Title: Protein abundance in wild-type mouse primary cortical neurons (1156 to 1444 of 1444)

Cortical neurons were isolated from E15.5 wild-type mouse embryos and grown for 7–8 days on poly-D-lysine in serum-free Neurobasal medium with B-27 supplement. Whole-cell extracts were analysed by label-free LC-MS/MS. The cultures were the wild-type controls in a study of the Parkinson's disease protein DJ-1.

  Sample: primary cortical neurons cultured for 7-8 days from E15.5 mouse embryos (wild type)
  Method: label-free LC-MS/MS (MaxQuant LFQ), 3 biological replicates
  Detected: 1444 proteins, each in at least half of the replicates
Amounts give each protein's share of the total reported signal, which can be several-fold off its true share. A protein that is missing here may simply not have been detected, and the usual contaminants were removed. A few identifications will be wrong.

Cacna2d1 (Voltage-dependent calcium channel subunit alpha-2/delta-1) [O08532]: 57 ppm; Vdac3 [J3QMG3]: 56 ppm; Etf1 (Eukaryotic peptide chain release factor subunit 1) [Q8BWY3]: 56 ppm; Trim46 (Tripartite motif-containing protein 46) [Q7TNM2]: 56 ppm; Trappc3 (Trafficking protein particle complex subunit 3) [O55013]: 56 ppm; Atp2b2 (Plasma membrane calcium-transporting ATPase 2) [Q9R0K7]: 56 ppm; Brox (BRO1 domain-containing protein BROX) [Q8K2Q7]: 56 ppm; Anxa6 (Annexin A6) [P14824]: 56 ppm; Eif5 (Eukaryotic translation initiation factor 5) [P59325]: 56 ppm; Ndufa11 (NADH dehydrogenase [ubiquinone] 1 alpha subcomplex subunit 11) [Q9D8B4]: 55 ppm; Igf2bp3 (Insulin-like growth factor 2 mRNA-binding protein 3) [Q9CPN8]: 55 ppm; Mydgf (Myeloid-derived growth factor) [Q9CPT4]: 55 ppm; Islr2 (Immunoglobulin superfamily containing leucine-rich repeat protein 2) [Q5RKR3]: 55 ppm; Slc1a2 (Excitatory amino acid transporter 2) [P43006]: 54 ppm; Tollip (Toll-interacting protein) [Q9QZ06]: 54 ppm; Tars1 (Threonine--tRNA ligase 1, cytoplasmic) [Q9D0R2]: 54 ppm; Ap1m1/Ap1m2 (AP-1 complex subunit mu-1) [P35585]: 54 ppm; Evi5l (Ecotropic viral integration site 5 like) [H3BL92]: 54 ppm; Srp68 (Signal recognition particle subunit SRP68) [Q8BMA6]: 54 ppm; Hdlbp (Vigilin) [Q8VDJ3]: 54 ppm; Elp2 (Elongator complex protein 2) [Q91WG4]: 53 ppm; Adprh (ADP-ribosylhydrolase ARH1) [P54923]: 53 ppm; Ppm1a (Protein phosphatase 1A) [P49443]: 53 ppm; Acadl (Long-chain specific acyl-CoA dehydrogenase, mitochondrial) [P51174]: 53 ppm; Acad8 (Isobutyryl-CoA dehydrogenase, mitochondrial) [Q9D7B6]: 53 ppm; Ppp2ca (Serine/threonine-protein phosphatase 2A catalytic subunit alpha isoform) [P63330]: 52 ppm; Prpf6 (Pre-mRNA-processing factor 6) [Q91YR7]: 52 ppm; Gria2/Gria3/Gria4 (Glutamate receptor 2) [P23819]: 52 ppm; Coro1a (Coronin-1A) [O89053]: 52 ppm; Atrx (Transcriptional regulator ATRX) [Q61687]: 52 ppm.
Psmd9 (26S proteasome non-ATPase regulatory subunit 9) [Q9CR00]: 52 ppm; Cops3 (COP9 signalosome complex subunit 3) [O88543]: 52 ppm; Zc2hc1a (Zinc finger C2HC domain-containing protein 1A) [Q8BJH1]: 52 ppm; Myo1b (Unconventional myosin-Ib) [P46735]: 51 ppm; Ndufb7 (NADH dehydrogenase [ubiquinone] 1 beta subcomplex subunit 7) [Q9CR61]: 51 ppm; Irf2bpl (Probable E3 ubiquitin-protein ligase IRF2BPL) [Q8K3X4]: 51 ppm; Vps51 (Vacuolar protein sorting-associated protein 51 homolog) [Q3UVL4]: 50 ppm; Pds5b (Sister chromatid cohesion protein PDS5 homolog B) [Q4VA53]: 50 ppm; Hnrnph2 (Heterogeneous nuclear ribonucleoprotein H2) [P70333]: 50 ppm; Purb (Transcriptional regulator protein Pur-beta) [O35295]: 50 ppm; Vapb (Vesicle-associated membrane protein-associated protein B) [Q9QY76]: 50 ppm; Rpl35a (Large ribosomal subunit protein eL33) [O55142]: 49 ppm; Dync1i1 (Cytoplasmic dynein 1 intermediate chain 1) [O88485]: 49 ppm; Ppid (Peptidyl-prolyl cis-trans isomerase D) [Q9CR16]: 49 ppm; Skp1 (S-phase kinase-associated protein 1) [Q9WTX5]: 49 ppm; Ppp2r5e (Serine/threonine-protein phosphatase 2A 56 kDa regulatory subunit epsilon isoform) [Q61151]: 49 ppm; Pacs1 (Phosphofurin acidic cluster sorting protein 1) [Q8K212]: 49 ppm; Dock7 (Dedicator of cytokinesis protein 7) [Q8R1A4]: 49 ppm; Xrn2 (5'-3' exoribonuclease 2) [Q9DBR1]: 49 ppm; Chtop (Chromatin target of PRMT1 protein) [Q9CY57]: 49 ppm; Fabp3 (Fatty acid-binding protein, heart) [P11404]: 49 ppm; Mtdh (Protein LYRIC) [Q80WJ7]: 48 ppm; Epm2aip1 (EPM2A-interacting protein 1) [Q8VEH5]: 48 ppm; Abi2 (Abl interactor 2) [P62484]: 48 ppm; Ndufs6 (NADH dehydrogenase [ubiquinone] iron-sulfur protein 6, mitochondrial) [P52503]: 48 ppm; Pea15 (Astrocytic phosphoprotein PEA-15) [Q62048]: 47 ppm; Camk2d (Calcium/calmodulin-dependent protein kinase type II subunit delta) [Q6PHZ2]: 47 ppm; Eif3m (Eukaryotic translation initiation factor 3 subunit M) [Q99JX4]: 47 ppm; Dut (Deoxyuridine 5'-triphosphate nucleotidohydrolase) [Q9CQ43]: 47 ppm; App (Amyloid-beta precursor protein) [P12023]: 47 ppm.
Pcyox1l (Prenylcysteine oxidase 1-like) [Q8C7K6]: 47 ppm; Pde2a (cGMP-dependent 3',5'-cyclic phosphodiesterase) [Q922S4]: 47 ppm; Adrm1 (Proteasomal ubiquitin receptor ADRM1) [Q9JKV1]: 47 ppm; Hip1r (Huntingtin-interacting protein 1-related protein) [Q9JKY5]: 46 ppm; Rcc1 (Regulator of chromosome condensation) [Q8VE37]: 46 ppm; Farsa (Phenylalanine--tRNA ligase alpha subunit) [Q8C0C7]: 46 ppm; Bcat1 (Branched-chain-amino-acid aminotransferase, cytosolic) [P24288]: 46 ppm; Mlec (Malectin) [Q6ZQI3]: 46 ppm; Rnmt (mRNA cap guanine-N(7) methyltransferase) [Q9D0L8]: 46 ppm; Pip5k1c (Phosphatidylinositol 4-phosphate 5-kinase type-1 gamma) [O70161]: 46 ppm; Stt3a (Dolichyl-diphosphooligosaccharide--protein glycosyltransferase subunit STT3A) [P46978]: 45 ppm; Ndufa7 (NADH dehydrogenase [ubiquinone] 1 alpha subcomplex subunit 7) [Q9Z1P6]: 45 ppm; Prmt5 (Protein arginine N-methyltransferase 5) [Q8CIG8]: 45 ppm; Pnn (Pinin) [O35691]: 45 ppm; Ppp1ca (Serine/threonine-protein phosphatase PP1-alpha catalytic subunit) [P62137]: 44 ppm; Aldh7a1 (Alpha-aminoadipic semialdehyde dehydrogenase) [Q9DBF1]: 44 ppm; Prpsap2 (Phosphoribosyl pyrophosphate synthase-associated protein 2) [Q8R574]: 44 ppm; Atxn2l (Ataxin-2-like protein) [Q7TQH0]: 44 ppm; Srprb (Signal recognition particle receptor subunit beta) [P47758]: 44 ppm; Ppp5c (Serine/threonine-protein phosphatase 5) [Q60676]: 44 ppm; Cox5b (Cytochrome c oxidase subunit 5B, mitochondrial) [P19536]: 44 ppm; Tmx1 (Thioredoxin-related transmembrane protein 1) [Q8VBT0]: 43 ppm; Prxl2a (Peroxiredoxin-like 2A) [Q9CYH2]: 43 ppm; Dazap1 (DAZ-associated protein 1) [Q9JII5]: 43 ppm; Itsn1 (Intersectin-1) [Q9Z0R4]: 43 ppm; Sdhc (Succinate dehydrogenase cytochrome b560 subunit, mitochondrial) [Q9CZB0]: 43 ppm; Tmx2 (Thioredoxin-related transmembrane protein 2) [Q9D710]: 43 ppm; Znf428 (Zinc finger protein 428) [Q8C1M2]: 43 ppm; Usp47 (Ubiquitin carboxyl-terminal hydrolase 47) [Q8BY87]: 42 ppm; Fam171a2 (Protein FAM171A2) [A2A699]: 42 ppm.
Txndc5 (Thioredoxin domain-containing protein 5) [Q91W90]: 42 ppm; Cracd (Capping protein-inhibiting regulator of actin dynamics) [Q5PR69]: 42 ppm; Cops2 (COP9 signalosome complex subunit 2) [P61202]: 42 ppm; Txndc12 (Thioredoxin domain-containing protein 12) [Q9CQU0]: 42 ppm; Ipo4 (Importin-4) [Q8VI75]: 42 ppm; Qars1 (Glutamine--tRNA ligase) [Q8BML9]: 42 ppm; Ppp2r5c (Serine/threonine-protein phosphatase 2A 56 kDa regulatory subunit gamma isoform) [Q60996]: 41 ppm; Rnpep (Aminopeptidase B) [Q8VCT3]: 41 ppm; Znf326 (DBIRD complex subunit ZNF326) [O88291]: 41 ppm; Srrm2 (Serine/arginine repetitive matrix protein 2) [Q8BTI8]: 41 ppm; Crk (Adapter molecule crk) [Q64010]: 41 ppm; Pld3 (5'-3' exonuclease PLD3) [O35405]: 41 ppm; Ptrh2 (Peptidyl-tRNA hydrolase 2, mitochondrial) [Q8R2Y8]: 40 ppm; Vkorc1l1 (Vitamin K epoxide reductase complex subunit 1-like protein 1) [Q6TEK5]: 40 ppm; Baz1b (Tyrosine-protein kinase BAZ1B) [Q9Z277]: 40 ppm; Aak1 (AP2-associated protein kinase 1) [Q3UHJ0]: 40 ppm; Acsbg1 (Long-chain-fatty-acid--CoA ligase ACSBG1) [Q99PU5]: 40 ppm; RTRAF (RNA transcription, translation and transport factor protein) [Q9CQE8]: 40 ppm; Timm17b (Mitochondrial import inner membrane translocase subunit Tim17-B) [Q9Z0V7]: 39 ppm; Dnmt1 (DNA (cytosine-5)-methyltransferase 1) [P13864]: 39 ppm; Srrt (Serrate RNA effector molecule homolog) [Q99MR6]: 39 ppm; Huwe1 (E3 ubiquitin-protein ligase HUWE1) [Q7TMY8]: 39 ppm; Camsap3 (Calmodulin-regulated spectrin-associated protein 3) [Q80VC9]: 39 ppm; Dnajc13 (DnaJ heat shock protein family (Hsp40) member C13) [G3X922]: 38 ppm; Tmed2 (Transmembrane emp24 domain-containing protein 2) [Q9R0Q3]: 38 ppm; Carm1 (Histone-arginine methyltransferase CARM1) [Q9WVG6]: 38 ppm; Prpf40a (Pre-mRNA-processing factor 40 homolog A) [Q9R1C7]: 38 ppm; H2ax (Histone H2AX) [P27661]: 38 ppm; Lap3 (Cytosol aminopeptidase) [Q9CPY7]: 38 ppm; Vsnl1 (Visinin-like protein 1) [P62761]: 38 ppm.
Clta (Clathrin light chain A) [O08585]: 37 ppm; Nup160 (Nuclear pore complex protein Nup160) [Q9Z0W3]: 37 ppm; Pdcd6 (Programmed cell death protein 6) [P12815]: 37 ppm; Ecpas (Proteasome adapter and scaffold protein ECM29) [Q6PDI5]: 37 ppm; Dnajb11 (DnaJ homolog subfamily B member 11) [Q99KV1]: 37 ppm; Xpo5 (Exportin-5) [Q924C1]: 37 ppm; Neo1 (Neogenin) [P97798]: 37 ppm; Ephb2 (Ephrin type-B receptor 2) [P54763]: 36 ppm; Ttll12 (Tubulin--tyrosine ligase-like protein 12) [Q3UDE2]: 36 ppm; Rbm25 (RNA-binding protein 25) [B2RY56]: 36 ppm; Eif3k (Eukaryotic translation initiation factor 3 subunit K) [Q9DBZ5]: 36 ppm; Celf1 (CUGBP Elav-like family member 1) [P28659]: 36 ppm; Polr2a (DNA-directed RNA polymerase II subunit RPB1) [P08775]: 36 ppm; Emd (Emerin) [O08579]: 36 ppm; Ptcd3 (Small ribosomal subunit protein mS39) [Q14C51]: 36 ppm; Tm9sf4 (Transmembrane 9 superfamily member 4) [Q8BH24]: 35 ppm; Fsd1l (FSD1-like protein) [Q8BYN5]: 35 ppm; Hmgcl (Hydroxymethylglutaryl-CoA lyase, mitochondrial) [P38060]: 35 ppm; Ndufb3 (NADH dehydrogenase [ubiquinone] 1 beta subcomplex subunit 3) [Q9CQZ6]: 35 ppm; Dbi (Acyl-CoA-binding protein) [P31786]: 35 ppm; Ap3s1 (AP-3 complex subunit sigma-1) [Q9DCR2]: 35 ppm; Acadm (Medium-chain specific acyl-CoA dehydrogenase, mitochondrial) [P45952]: 34 ppm; Rab8a (Ras-related protein Rab-8A) [P55258]: 34 ppm; Ddx42 (ATP-dependent RNA helicase DDX42) [Q810A7]: 34 ppm; Sub1 (Activated RNA polymerase II transcriptional coactivator p15) [P11031]: 34 ppm; Rae1 (mRNA export factor) [Q8C570]: 34 ppm; Psme3 (Proteasome activator complex subunit 3) [P61290]: 34 ppm; Myo6 (Unconventional myosin-VI) [Q64331]: 34 ppm; Dnajc7 (DnaJ homolog subfamily C member 7) [Q9QYI3]: 34 ppm; Rps28 (Small ribosomal subunit protein eS28) [P62858]: 33 ppm.
Plppr1 (Phospholipid phosphatase-related protein type 1) [Q8BFZ2]: 33 ppm; Snx27 (Sorting nexin-27) [Q3UHD6]: 33 ppm; Coro7 (Coronin-7) [Q9D2V7]: 33 ppm; Flii (Protein flightless-1 homolog) [Q9JJ28]: 33 ppm; Ndufs4 (NADH dehydrogenase [ubiquinone] iron-sulfur protein 4, mitochondrial) [Q9CXZ1]: 33 ppm; Sdc3 (Syndecan-3) [Q64519]: 33 ppm; Supt5h (Transcription elongation factor SPT5) [O55201]: 33 ppm; Kdm1a (Lysine-specific histone demethylase 1A) [Q6ZQ88]: 33 ppm; Ak3 (GTP:AMP phosphotransferase AK3, mitochondrial) [Q9WTP7]: 33 ppm; Dpp6 (A-type potassium channel modulatory protein DPP6) [Q9Z218]: 33 ppm; Ptk7 (Inactive tyrosine-protein kinase 7) [Q8BKG3]: 32 ppm; Pcyt1b/Pcyt1a (Choline-phosphate cytidylyltransferase B) [Q811Q9]: 32 ppm; Gsk3a (Glycogen synthase kinase-3 alpha) [Q2NL51]: 32 ppm; Gad1 (Glutamate decarboxylase 1) [P48318]: 32 ppm; Gapvd1 (GTPase-activating protein and VPS9 domain-containing protein 1) [Q6PAR5]: 32 ppm; Marchf5 (E3 ubiquitin-protein ligase MARCHF5) [Q3KNM2]: 31 ppm; Far1 (Fatty acyl-CoA reductase 1) [Q922J9]: 31 ppm; Ptma (Prothymosin alpha) [P26350]: 31 ppm; Srsf4 (Serine/arginine-rich splicing factor 4) [Q8VE97]: 31 ppm; Tmco1 (Calcium load-activated calcium channel) [Q921L3]: 31 ppm; Abi1 (Abl interactor 1) [Q8CBW3]: 30 ppm; Cdc42bpb (Serine/threonine-protein kinase MRCK beta) [Q7TT50]: 30 ppm; Actr10 (Actin-related protein 10) [Q9QZB7]: 30 ppm; Afap1 (Actin filament-associated protein 1) [Q80YS6]: 30 ppm; Sugt1 (Protein SGT1 homolog) [Q9CX34]: 30 ppm; Snrnp70 (U1 small nuclear ribonucleoprotein 70 kDa) [Q62376]: 30 ppm; Csnk1e/Csnk1d (Casein kinase I isoform epsilon) [Q9JMK2]: 30 ppm; Ptpn11 (Tyrosine-protein phosphatase non-receptor type 11) [P35235]: 30 ppm; Isoc1 (Isochorismatase domain-containing protein 1) [Q91V64]: 30 ppm; Bcap31 (B-cell receptor-associated protein 31) [Q61335]: 30 ppm.
Mblac2 (Acyl-coenzyme A thioesterase MBLAC2) [Q8BL86]: 30 ppm; Nedd4l (E3 ubiquitin-protein ligase NEDD4-like) [Q8CFI0]: 30 ppm; Wbp2 (WW domain-binding protein 2) [P97765]: 30 ppm; Trmt112 (Multifunctional methyltransferase subunit TRM112-like protein) [Q9DCG9]: 30 ppm; Tenm2 (Teneurin-2) [Q9WTS5]: 29 ppm; Ranbp3 (Ran-binding protein 3) [Q9CT10]: 29 ppm; Ptpn23 (Tyrosine-protein phosphatase non-receptor type 23) [Q6PB44]: 29 ppm; Tln1 (Talin-1) [P26039]: 29 ppm; Dynlt1 (Dynein light chain Tctex-type 1) [P51807]: 29 ppm; Ppp2r5b (Serine/threonine-protein phosphatase 2A 56 kDa regulatory subunit beta isoform) [Q6PD28]: 29 ppm; Ptk2 (Focal adhesion kinase 1) [P34152]: 29 ppm; Mtx1 (Metaxin-1) [P47802]: 29 ppm; Snap47 (Synaptosomal-associated protein 47) [Q8R570]: 28 ppm; Grk3/Grk2 (G protein-coupled receptor kinase 3) [Q3UYH7]: 28 ppm; Gnb4 (Guanine nucleotide-binding protein subunit beta-4) [P29387]: 28 ppm; Ide (Insulin-degrading enzyme) [Q9JHR7]: 28 ppm; Sacm1l (Phosphatidylinositol-3-phosphatase SAC1) [Q9EP69]: 28 ppm; Pbx1 (Pre-B-cell leukemia transcription factor 1) [P41778]: 28 ppm; Gcsh (Glycine cleavage system H protein, mitochondrial) [Q91WK5]: 28 ppm; Atp1b3 (Sodium/potassium-transporting ATPase subunit beta-3) [P97370]: 28 ppm; Scfd1 (Sec1 family domain-containing protein 1) [Q8BRF7]: 27 ppm; Dip2c (Dip2c protein) [B7ZMZ7]: 27 ppm; Nt5dc3 (5'-nucleotidase domain-containing protein 3) [Q3UHB1]: 27 ppm; Gsr (Glutathione reductase, mitochondrial) [P47791]: 27 ppm; Atp6v1g1 (V-type proton ATPase subunit G 1) [Q9CR51]: 27 ppm; Strbp (Spermatid perinuclear RNA-binding protein) [Q91WM1]: 27 ppm; Aarsd1 (Alanyl-tRNA editing protein Aarsd1) [Q3THG9]: 27 ppm; Vcpip1 (Deubiquitinating protein VCPIP1) [Q8CDG3]: 27 ppm; Ubtf (Nucleolar transcription factor 1) [P25976]: 26 ppm; Camk2g (Calcium/calmodulin-dependent protein kinase type II subunit gamma) [Q923T9]: 26 ppm.
Vangl2 (Vang-like protein 2) [Q91ZD4]: 26 ppm; Kif21a (Kinesin-like protein KIF21A) [Q9QXL2]: 26 ppm; Hgs (Hepatocyte growth factor-regulated tyrosine kinase substrate) [Q99LI8]: 26 ppm; Palm (Paralemmin-1) [Q9Z0P4]: 26 ppm; Prune1 (Exopolyphosphatase PRUNE1) [Q8BIW1]: 25 ppm; Vps28 (Vacuolar protein sorting-associated protein 28 homolog) [Q9D1C8]: 25 ppm; Chmp4b (Charged multivesicular body protein 4b) [Q9D8B3]: 25 ppm; Pak3 (Serine/threonine-protein kinase PAK 3) [Q61036]: 25 ppm; Mecp2 (Methyl-CpG-binding protein 2) [Q9Z2D6]: 24 ppm; Pgm3 (Phosphoacetylglucosamine mutase) [Q9CYR6]: 24 ppm; G6pdx (Glucose-6-phosphate 1-dehydrogenase X) [Q00612]: 24 ppm; Prkaca (cAMP-dependent protein kinase catalytic subunit alpha) [P05132]: 24 ppm; Vps53 (Vacuolar protein sorting-associated protein 53 homolog) [Q8CCB4]: 24 ppm; Mcm6 (DNA replication licensing factor MCM6) [P97311]: 24 ppm; Supt6h (Transcription elongation factor SPT6) [Q62383]: 24 ppm; Dip2b (Disco-interacting protein 2 homolog B) [Q3UH60]: 24 ppm; Lrpap1 (Alpha-2-macroglobulin receptor-associated protein) [P55302]: 23 ppm; Hectd4 (HECT domain E3 ubiquitin protein ligase 4) [E9Q2E4]: 23 ppm; Drg1 (Developmentally-regulated GTP-binding protein 1) [P32233]: 23 ppm; Rab21 (Ras-related protein Rab-21) [P35282]: 23 ppm; Mcm5 (DNA replication licensing factor MCM5) [P49718]: 23 ppm; Mccc1 (Methylcrotonoyl-CoA carboxylase subunit alpha, mitochondrial) [Q99MR8]: 23 ppm; Dctn5 (Dynactin subunit 5) [Q9QZB9]: 22 ppm; Suclg2 (Succinate--CoA ligase [GDP-forming] subunit beta, mitochondrial) [Q9Z2I8]: 22 ppm; Copz1 (Coatomer subunit zeta-1) [P61924]: 22 ppm; Abcf1 (ATP-binding cassette sub-family F member 1) [Q6P542]: 22 ppm; Usp11 (Ubiquitin carboxyl-terminal hydrolase 11) [Q99K46]: 22 ppm; Dnmt3a (DNA (cytosine-5)-methyltransferase 3A) [O88508]: 22 ppm; Fdft1 (Squalene synthase) [P53798]: 22 ppm; Pdcd6ip (Programmed cell death 6-interacting protein) [Q9WU78]: 22 ppm.
Mdk (Midkine) [P12025]: 22 ppm; Clcn6 (H(+)/Cl(-) exchange transporter 6) [O35454]: 22 ppm; Fmr1 (Fragile X messenger ribonucleoprotein 1) [P35922]: 21 ppm; Apeh (Acylamino-acid-releasing enzyme) [Q8R146]: 21 ppm; Mest (Mesoderm-specific transcript protein) [Q07646]: 21 ppm; Strip1/Strip2 (Striatin-interacting protein 1) [Q8C079]: 20 ppm; Psph (Phosphoserine phosphatase) [Q99LS3]: 20 ppm; Cend1 (Cell cycle exit and neuronal differentiation protein 1) [Q9JKC6]: 20 ppm; Snrpa1 (U2 small nuclear ribonucleoprotein A') [P57784]: 20 ppm; Map4k4 (Mitogen-activated protein kinase kinase kinase kinase 4) [P97820]: 19 ppm; Sms (Spermine synthase) [P97355]: 19 ppm; Hdac6 (Protein deacetylase HDAC6) [Q9Z2V5]: 19 ppm; Nsun2 (RNA cytosine C(5)-methyltransferase NSUN2) [Q1HFZ0]: 19 ppm; Mff (Mitochondrial fission factor) [Q6PCP5]: 19 ppm; Mrps2 (Small ribosomal subunit protein uS2m) [Q924T2]: 18 ppm; Gucy1a1 (Guanylate cyclase soluble subunit alpha-1) [Q9ERL9]: 18 ppm; Nlgn2/Nlgn1 (Neuroligin-2) [Q69ZK9]: 18 ppm; Sf3b6 (Splicing factor 3B subunit 6) [P59708]: 18 ppm; Cbx1 (Chromobox protein homolog 1) [P83917]: 18 ppm; Alad (Delta-aminolevulinic acid dehydratase) [P10518]: 18 ppm; Srp72 (Signal recognition particle subunit SRP72) [F8VQC1]: 17 ppm; Wdr37 (WD repeat-containing protein 37) [Q8CBE3]: 17 ppm; Taf15 (TAF15 RNA polymerase II, TATA box binding protein (TBP)-associated factor) [Q8BQ46]: 17 ppm; Dhx30 (ATP-dependent RNA helicase DHX30) [Q99PU8]: 17 ppm; Slc7a5 (Large neutral amino acids transporter small subunit 1) [Q9Z127]: 17 ppm; Dkc1 (H/ACA ribonucleoprotein complex subunit DKC1) [Q9ESX5]: 17 ppm; Pum2/Pum1 (Pumilio homolog 2) [Q80U58]: 16 ppm; Naa50 (N-alpha-acetyltransferase 50) [Q6PGB6]: 16 ppm; Acot9/Acot10 (Acyl-coenzyme A thioesterase 9, mitochondrial) [Q9R0X4]: 16 ppm; Sec61a1/Sec61a2 (Protein transport protein Sec61 subunit alpha isoform 1) [P61620]: 15 ppm.
Anapc1 (Anaphase-promoting complex subunit 1) [P53995]: 15 ppm; Phf6 (PHD finger protein 6) [Q9D4J7]: 15 ppm; Akap1 (A-kinase anchor protein 1, mitochondrial) [O08715]: 15 ppm; Trim32 (E3 ubiquitin-protein ligase TRIM32) [Q8CH72]: 15 ppm; Cyfip1 (Cytoplasmic FMR1-interacting protein 1) [Q7TMB8]: 15 ppm; Cpsf3 (Cleavage and polyadenylation specificity factor subunit 3) [Q9QXK7]: 14 ppm; Podxl2 (Podocalyxin-like protein 2) [Q8CAE9]: 14 ppm; Tspan13 (Tetraspanin-13) [Q9D8C2]: 13 ppm; Ablim1 (Actin-binding LIM protein 1) [Q8K4G5]: 13 ppm; Hdhd2 (Haloacid dehalogenase-like hydrolase domain-containing protein 2) [Q3UGR5]: 13 ppm; Hmox2 (Heme oxygenase 2) [O70252]: 13 ppm; Dcx (Doublecortin) [Q9CXL6]: 13 ppm; Ctcf (Transcriptional repressor CTCF) [Q61164]: 13 ppm; Selenof (Selenoprotein F) [Q9ERR7]: 12 ppm; Csnk1a1 (Casein kinase I isoform alpha) [Q8BK63]: 11 ppm; Abr (Active breakpoint cluster region-related protein) [Q5SSL4]: 10 ppm; Cdkn2aip (CDKN2A-interacting protein) [Q8BI72]: 9.4 ppm; Slc8a2 (Sodium/calcium exchanger 2) [Q8K596]: 8.4 ppm; Creld1 (Protein disulfide isomerase Creld1) [Q91XD7]: 7.1 ppm.